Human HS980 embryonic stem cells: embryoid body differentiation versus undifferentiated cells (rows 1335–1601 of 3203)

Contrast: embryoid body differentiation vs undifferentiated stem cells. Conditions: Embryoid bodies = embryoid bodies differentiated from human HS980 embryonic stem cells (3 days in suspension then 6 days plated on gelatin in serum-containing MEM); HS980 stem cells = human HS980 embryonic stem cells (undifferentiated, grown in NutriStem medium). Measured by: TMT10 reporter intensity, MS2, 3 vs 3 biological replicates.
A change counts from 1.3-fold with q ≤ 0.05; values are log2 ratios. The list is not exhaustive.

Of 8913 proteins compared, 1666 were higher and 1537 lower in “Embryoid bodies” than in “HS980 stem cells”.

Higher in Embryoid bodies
- ARHGAP24 – Rho GTPase-activating protein 24  +0.8
- MPP1 – 55 kDa erythrocyte membrane protein  +0.8
- PCP4L1 – Purkinje cell protein 4-like protein 1  +0.8
- ZBTB10 – Zinc finger and BTB domain-containing protein 10  +0.8
- FMR1 – Fragile X messenger ribonucleoprotein 1  +0.8
- SGSM3 – Small G protein signaling modulator 3  +0.8
- CTSB – Cathepsin B  +0.8
- USP43 – Ubiquitin carboxyl-terminal hydrolase 43  +0.8
- DHRS1 – Dehydrogenase/reductase SDR family member 1  +0.8
- DUSP3 – Dual specificity protein phosphatase 3  +0.8
- P2RX4 – P2X purinoceptor 4  +0.8
- ADAMTS12 – A disintegrin and metalloproteinase with thrombospondin motifs 12  +0.8
- DPAGT1 – UDP-N-acetylglucosamine--dolichyl-phosphate N-acetylglucosaminephosphotransferase  +0.8
- CHD3 – Chromodomain-helicase-DNA-binding protein 3  +0.8
- ASAP1 – Arf-GAP with SH3 domain, ANK repeat and PH domain-containing protein 1  +0.8
- PAXX – Protein PAXX  +0.8
- THBS3 – Thrombospondin-3  +0.8
- MSI2 – RNA-binding protein Musashi homolog 2  +0.8
- MDK – Midkine  +0.8
- FCHO2 – F-BAR domain only protein 2  +0.8
- CROT – Peroxisomal carnitine O-octanoyltransferase  +0.8
- ADAMTSL4 – ADAMTS-like protein 4  +0.8
- MCCC1 – Methylcrotonoyl-CoA carboxylase subunit alpha, mitochondrial  +0.8
- ARHGAP31 – Rho GTPase-activating protein 31  +0.8
- LRRC57 – Leucine-rich repeat-containing protein 57  +0.8
- TMPPE – Transmembrane protein with metallophosphoesterase domain  +0.8
- OSBPL5 – Oxysterol-binding protein-related protein 5  +0.8
- CTSH – Pro-cathepsin H  +0.8
- CPNE8 – Copine-8  +0.8
- FARP1 – FERM, ARHGEF and pleckstrin domain-containing protein 1  +0.8
- STK10 – Serine/threonine-protein kinase 10  +0.8
- TPD52 – Tumor protein D52  +0.8
- SCIN – Scinderin  +0.8
- HSD11B2 – 11-beta-hydroxysteroid dehydrogenase type 2  +0.8
- TNFAIP8 – Tumor necrosis factor alpha-induced protein 8  +0.8
- GALK2 – N-acetylgalactosamine kinase  +0.8
- PHLDB2 – Pleckstrin homology-like domain family B member 2  +0.8
- TNFRSF21 – Tumor necrosis factor receptor superfamily member 21  +0.8
- GPRC5A – Retinoic acid-induced protein 3  +0.8
- HOOK3 – Protein Hook homolog 3  +0.8
- DNASE2 – Deoxyribonuclease-2-alpha  +0.8
- MTCL3 – Microtubule cross-linking factor 3  +0.8
- DSG2 – Desmoglein-2  +0.8
- GYS1 – Glycogen [starch] synthase, muscle  +0.8
- DNMBP – Dynamin-binding protein  +0.8
- APBB1IP – Amyloid beta A4 precursor protein-binding family B member 1-interacting protein  +0.8
- CTDSPL – CTD small phosphatase-like protein  +0.8
- PIGH – Phosphatidylinositol N-acetylglucosaminyltransferase subunit H  +0.8
- HEXA – Beta-hexosaminidase subunit alpha  +0.8
- SEMA6D – Semaphorin-6D  +0.8
- CCDC32 – Coiled-coil domain-containing protein 32  +0.8
- SCAMP2 – Secretory carrier-associated membrane protein 2  +0.8
- PTER – N-acetyltaurine hydrolase  +0.8
- TMT1B – Thiol S-methyltransferase TMT1B  +0.8
- CUL7 – Cullin-7  +0.8
- UFC1 – Ubiquitin-fold modifier-conjugating enzyme 1  +0.8
- WDR37 – WD repeat-containing protein 37  +0.7
- ZNF385A – Zinc finger protein 385A  +0.7
- COL3A1 – Collagen alpha-1(III) chain  +0.7
- PTK7 – Inactive tyrosine-protein kinase 7  +0.7
- RILPL1 – RILP-like protein 1  +0.7
- ADI1 – Acireductone dioxygenase  +0.7
- HMGA2 – High mobility group protein HMGI-C  +0.7
- CRTC1 – CREB-regulated transcription coactivator 1  +0.7
- RAB5B – Ras-related protein Rab-5B  +0.7
- PARVA – Alpha-parvin  +0.7
- MOB3A – MOB kinase activator 3A  +0.7
- TOLLIP – Toll-interacting protein  +0.7
- SEMA7A – Semaphorin-7A  +0.7
- CDK2 – Cyclin-dependent kinase 2  +0.7
- SLK – STE20-like serine/threonine-protein kinase  +0.7
- GUSB – Beta-glucuronidase  +0.7
- EPC2 – Enhancer of polycomb homolog 2  +0.7
- STAT2 – Signal transducer and activator of transcription 2  +0.7
- PARP10 – Protein mono-ADP-ribosyltransferase PARP10  +0.7
- ALPK2 – Alpha-protein kinase 2  +0.7
- SUN2 – SUN domain-containing protein 2  +0.7
- CAP2 – Adenylyl cyclase-associated protein 2  +0.7
- SUCO – SUN domain-containing ossification factor  +0.7
- SNX11 – Sorting nexin-11  +0.7
- CDH13 – Cadherin-13  +0.7
- HSD17B11 – Estradiol 17-beta-dehydrogenase 11  +0.7
- CLN3 – Battenin  +0.7
- PRMT2 – Protein arginine N-methyltransferase 2  +0.7
- PRR14 – Proline-rich protein 14  +0.7
- CENPC – Centromere protein C  +0.7
- NIT2 – Omega-amidase NIT2  +0.7
- PLEK2 – Pleckstrin-2  +0.7
- ASTE1 – Single-strand DNA endonuclease ASTE1  +0.7
- STC2 – Stanniocalcin-2  +0.7
- VPS50 – Syndetin  +0.7
- RBMS1 – RNA-binding motif, single-stranded-interacting protein 1  +0.7
- FN3K – Fructosamine-3-kinase  +0.7
- ADAM9 – Disintegrin and metalloproteinase domain-containing protein 9  +0.7
- CRPPA – D-ribitol-5-phosphate cytidylyltransferase  +0.7
- FBN3 – Fibrillin-3  +0.7
- ABR – Active breakpoint cluster region-related protein  +0.7
- CASP6 – Caspase-6  +0.7
- PLSCR1 – Phospholipid scramblase 1  +0.7
- HSPBAP1 – HSPB1-associated protein 1  +0.7
- TMEM181 – Transmembrane protein 181  +0.7
- NHSL2 – NHS-like protein 2  +0.7
- GCLM – Glutamate--cysteine ligase regulatory subunit  +0.7
- ZNRF2 – E3 ubiquitin-protein ligase ZNRF2  +0.7
- FKBP9 – Peptidyl-prolyl cis-trans isomerase FKBP9  +0.7
- CMTR2 – Cap-specific mRNA (nucleoside-2'-O-)-methyltransferase 2  +0.7
- SERPINB1 – Leukocyte elastase inhibitor  +0.7
- SECISBP2L – Selenocysteine insertion sequence-binding protein 2-like  +0.7
- MYLK – Myosin light chain kinase, smooth muscle  +0.7
- PBX1 – Pre-B-cell leukemia transcription factor 1  +0.7
- ANGPTL2 – Angiopoietin-related protein 2  +0.7
- GOLGA5 – Golgin subfamily A member 5  +0.7
- WASHC3 – WASH complex subunit 3  +0.7
- FLRT2 – Leucine-rich repeat transmembrane protein FLRT2  +0.7
- DLGAP4 – Disks large-associated protein 4  +0.7
- TRIOBP – TRIO and F-actin-binding protein  +0.7
- SLC16A3 – Monocarboxylate transporter 4  +0.7
- FN3KRP – Ketosamine-3-kinase  +0.7
- FAM168A – Protein FAM168A  +0.7
- TANK – TRAF family member-associated NF-kappa-B activator  +0.7
- PIP4K2C – Phosphatidylinositol 5-phosphate 4-kinase type-2 gamma  +0.7
- CPQ – Carboxypeptidase Q  +0.7
- ASL – Argininosuccinate lyase  +0.7
- MRTFB – Myocardin-related transcription factor B  +0.7
- Mgu – Uroporphyrinogen-III synthase  +0.7
- ADAM10 – Disintegrin and metalloproteinase domain-containing protein 10  +0.7
- ACTA2 – Actin, aortic smooth muscle  +0.7
- RETREG2 – Reticulophagy regulator 2  +0.7
- TSPAN14 – Tetraspanin-14  +0.7
- IGDCC4 – Immunoglobulin superfamily DCC subclass member 4  +0.7
- MDM4 – Protein Mdm4  +0.7
- MAP3K1 – Mitogen-activated protein kinase kinase kinase 1  +0.7
- NFIL3 – Nuclear factor interleukin-3-regulated protein  +0.7
- SSH1 – Protein phosphatase Slingshot homolog 1  +0.7

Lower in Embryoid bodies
- ZNF93 – Zinc finger protein 93  -0.6
- RRM2B – Ribonucleoside-diphosphate reductase subunit M2 B  -0.6
- ECT2 – Protein ECT2  -0.6
- EPHX1 – Epoxide hydrolase 1  -0.6
- RPF2 – Ribosome production factor 2 homolog  -0.6
- JAZF1 – Juxtaposed with another zinc finger protein 1  -0.6
- AGRN – Agrin  -0.6
- TIMM44 – Mitochondrial import inner membrane translocase subunit TIM44  -0.6
- RADX – RPA-related protein RADX  -0.6
- FASTKD3 – FAST kinase domain-containing protein 3, mitochondrial  -0.6
- LSS – Lanosterol synthase  -0.6
- MRPS9 – Small ribosomal subunit protein uS9m  -0.6
- ETNK1 – Ethanolamine kinase 1  -0.6
- NAA50 – N-alpha-acetyltransferase 50  -0.6
- MRPS27 – Small ribosomal subunit protein mS27  -0.6
- PKNOX1 – Homeobox protein PKNOX1  -0.6
- KCTD14 – BTB/POZ domain-containing protein KCTD14  -0.6
- IGLON5 – IgLON family member 5  -0.6
- HSPD1 – 60 kDa heat shock protein, mitochondrial  -0.6
- DHFR – Dihydrofolate reductase  -0.6
- METTL5 – rRNA N(6)-adenosine-methyltransferase METTL5  -0.6
- KDM2B – Lysine-specific demethylase 2B  -0.6
- LYST – Lysosomal-trafficking regulator  -0.6
- GEMIN4 – Gem-associated protein 4  -0.6
- SLC38A2 – Sodium-coupled neutral amino acid symporter 2  -0.6
- CADM4 – Cell adhesion molecule 4  -0.6
- MT-ATP6 – ATP synthase F(0) complex subunit a  -0.6
- ARMCX4 – Armadillo repeat-containing X-linked protein 4  -0.6
- DTWD2 – tRNA-uridine aminocarboxypropyltransferase 2  -0.6
- ESF1 – ESF1 homolog  -0.6
- UTP6 – U3 small nucleolar RNA-associated protein 6 homolog  -0.6
- CAMK4 – Calcium/calmodulin-dependent protein kinase type IV  -0.6
- LRRC49 – Leucine-rich repeat-containing protein 49  -0.6
- TIMELESS – Protein timeless homolog  -0.6
- ACOT7 – Cytosolic acyl coenzyme A thioester hydrolase  -0.6
- HERC5 – E3 ISG15--protein ligase HERC5  -0.6
- ACLY – ATP-citrate synthase  -0.6
- NT5C3A – Cytosolic 5'-nucleotidase 3A  -0.6
- RAP1GAP2 – Rap1 GTPase-activating protein 2  -0.6
- HPRT1 – Hypoxanthine-guanine phosphoribosyltransferase  -0.6
- SHMT2 – Serine hydroxymethyltransferase, mitochondrial  -0.6
- SYN1 – Synapsin-1  -0.6
- APBA2 – Amyloid-beta A4 precursor protein-binding family A member 2  -0.6
- FEM1B – Protein fem-1 homolog B  -0.6
- FASTKD5 – FAST kinase domain-containing protein 5, mitochondrial  -0.6
- HSPA6/HSPA7 – Heat shock 70 kDa protein 6  -0.6
- YTHDF2 – YTH domain-containing family protein 2  -0.6
- SMARCA5 – SWI/SNF-related matrix-associated actin-dependent regulator of chromatin subfamily A member 5  -0.6
- TRMT1 – tRNA (guanine(26)-N(2))-dimethyltransferase  -0.6
- CHKA – Choline kinase alpha  -0.6
- PITPNM2 – Membrane-associated phosphatidylinositol transfer protein 2  -0.6
- LRRC8A – Volume-regulated anion channel subunit LRRC8A  -0.6
- SRPK2 – SRSF protein kinase 2  -0.6
- RTN4R – Reticulon-4 receptor  -0.6
- YBX1 – Y-box-binding protein 1  -0.6
- MRPL44 – Large ribosomal subunit protein mL44  -0.6
- NFE2L1 – Endoplasmic reticulum membrane sensor NFE2L1  -0.6
- NDUFAF2 – NADH dehydrogenase [ubiquinone] 1 alpha subcomplex assembly factor 2  -0.6
- MASTL – Serine/threonine-protein kinase greatwall  -0.6
- CAND2 – Cullin-associated NEDD8-dissociated protein 2  -0.6
- ZNF3 – Zinc finger protein 3  -0.6
- MRPL54 – Large ribosomal subunit protein mL54  -0.6
- CDC34 – Ubiquitin-conjugating enzyme E2 R1  -0.6
- IQCB1 – IQ calmodulin-binding motif-containing protein 1  -0.6
- TOMM40 – Mitochondrial import receptor subunit TOM40 homolog  -0.6
- CDC7 – Cell division cycle 7-related protein kinase  -0.6
- PAICS – Bifunctional phosphoribosylaminoimidazole carboxylase/phosphoribosylaminoimidazole succinocarboxamide synthetase  -0.6
- AGPAT1 – 1-acyl-sn-glycerol-3-phosphate acyltransferase alpha  -0.6
- POLR1A – DNA-directed RNA polymerase I subunit RPA1  -0.6
- LYAR – Cell growth-regulating nucleolar protein  -0.6
- DCHS1 – Protocadherin-16  -0.6
- METAP2 – Methionine aminopeptidase 2  -0.6
- POLR1B – DNA-directed RNA polymerase I subunit RPA2  -0.6
- AMMECR1 – Nuclear protein AMMECR1  -0.6
- ZBED5 – Zinc finger BED domain-containing protein 5  -0.6
- NOL11 – Nucleolar protein 11  -0.6
- ALDH1A2 – Retinal dehydrogenase 2  -0.6
- TP53I11 – Tumor protein p53-inducible protein 11  -0.6
- MTPAP – Poly(A) RNA polymerase, mitochondrial  -0.6
- NOLC1 – Nucleolar and coiled-body phosphoprotein 1  -0.6
- NAT9 – Alpha/beta-tubulin-N-acetyltransferase 9  -0.6
- PARP2 – Poly [ADP-ribose] polymerase 2  -0.6
- WDR44 – WD repeat-containing protein 44  -0.6
- CENPV – Centromere protein V  -0.6
- ZGRF1 – 5'-3' DNA helicase ZGRF1  -0.6
- TGS1 – Trimethylguanosine synthase  -0.6
- HSPE1 – 10 kDa heat shock protein, mitochondrial  -0.6
- SDAD1 – Protein SDA1 homolog  -0.6
- CLNS1A – Methylosome subunit pICln  -0.6
- RNASEH1 – Ribonuclease H1  -0.6
- RMI1 – RecQ-mediated genome instability protein 1  -0.6
- NUSAP1 – Nucleolar and spindle-associated protein 1  -0.6
- BTF3 – Transcription factor BTF3  -0.6
- KCTD6 – BTB/POZ domain-containing protein KCTD6  -0.6
- CENPVL3/CENPVL2/CENPVL1 – Centromere protein V-like protein 3  -0.6
- G3BP2 – Ras GTPase-activating protein-binding protein 2  -0.6
- TFB1M – Dimethyladenosine transferase 1, mitochondrial  -0.6
- AUTS2 – Autism susceptibility gene 2 protein  -0.6
- SPATA13 – Spermatogenesis-associated protein 13  -0.6
- POLE2 – DNA polymerase epsilon subunit 2  -0.6
- PIGL – N-acetylglucosaminyl-phosphatidylinositol de-N-acetylase  -0.6
- NUF2 – Kinetochore protein Nuf2  -0.6
- NOL6 – Nucleolar protein 6  -0.6
- KDM4A – Lysine-specific demethylase 4A  -0.6
- CEBPZ – CCAAT/enhancer-binding protein zeta  -0.6
- C6orf132 – Uncharacterized protein C6orf132  -0.6
- OXA1L – Mitochondrial inner membrane protein OXA1L  -0.6
- WDR46 – WD repeat-containing protein 46  -0.6
- WIPF3 – WAS/WASL-interacting protein family member 3  -0.6
- SKA1 – SKA complex subunit 1  -0.6
- ALKBH7 – Alpha-ketoglutarate-dependent dioxygenase alkB homolog 7, mitochondrial  -0.6
- UBALD1 – UBA-like domain-containing protein 1  -0.6
- PHLPP1 – PH domain leucine-rich repeat-containing protein phosphatase 1  -0.6
- TEAD4 – Transcriptional enhancer factor TEF-3  -0.6
- UTP18 – U3 small nucleolar RNA-associated protein 18 homolog  -0.6
- AP1S2 – AP-1 complex subunit sigma-2  -0.6
- ZNF286B  -0.6
- ZFAND6 – AN1-type zinc finger protein 6  -0.6
- NCAPH – Condensin complex subunit 2  -0.6
- NAA10 – N-alpha-acetyltransferase 10  -0.5
- FGFR1 – Fibroblast growth factor receptor 1  -0.5
- SPDL1 – Protein Spindly  -0.5
- RAD51 – DNA repair protein RAD51 homolog 1  -0.5
- USP32 – Ubiquitin carboxyl-terminal hydrolase 32  -0.5
- USO1 – General vesicular transport factor p115  -0.5
- BOLA3 – BolA-like protein 3  -0.5
- KIF18B – Kinesin-like protein KIF18B  -0.5
- SCCPDH – Saccharopine dehydrogenase-like oxidoreductase  -0.5
- MAT2A – S-adenosylmethionine synthase isoform type-2  -0.5
- DAXX – Death domain-associated protein 6  -0.5
- EPHX2 – Bifunctional epoxide hydrolase 2  -0.5
- DIDO1 – Death-inducer obliterator 1  -0.5
- SUV39H1 – Histone-lysine N-methyltransferase SUV39H1  -0.5